Zic5 – Zinc finger protein ZIC 5 in Mus musculus

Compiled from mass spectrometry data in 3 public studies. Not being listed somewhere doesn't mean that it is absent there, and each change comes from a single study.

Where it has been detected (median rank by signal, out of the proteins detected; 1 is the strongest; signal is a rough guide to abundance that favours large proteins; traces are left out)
  pluripotent stem cells: #4400 of 7000 (1 study)

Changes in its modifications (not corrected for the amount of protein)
  S537 phosphorylation (Q7TQ40): 72 h of epiblast-like cell induction vs untreated — mouse embryonic stem cells (E14TG2a) differentiated towards epiblast-like cells — 2.7x higher (n=4)
  S541 phosphorylation (Q7TQ40): 72 h of epiblast-like cell induction vs untreated — mouse embryonic stem cells (E14TG2a) differentiated towards epiblast-like cells — 2.6x higher (n=4)
  S559 phosphorylation (Q7TQ40): 24 h of epiblast-like cell induction vs untreated — mouse embryonic stem cells (E14TG2a) differentiated towards epiblast-like cells — 3.5x higher (n=4)
  S559 phosphorylation (Q7TQ40): 72 h of epiblast-like cell induction vs untreated — mouse embryonic stem cells (E14TG2a) differentiated towards epiblast-like cells — 4.8x higher (n=4)
  S559 phosphorylation (Q7TQ40): 4OHT induction of cRAF-ErT2 (2 h) vs non-induced, both with DMSO — Erk1-knockout, Erk2-null mouse embryonic stem cells expressing analogue-sensitive Erk2 Q103A and inducible cRAF-ErT2 — 1.5x higher (n=3)
  S559 phosphorylation (Q7TQ40): 1-NM-PP1 vs DMSO pretreatment, both with 4OHT induction — Erk1-knockout, Erk2-null mouse embryonic stem cells expressing analogue-sensitive Erk2 Q103A and inducible cRAF-ErT2 — 1.6x lower (n=3)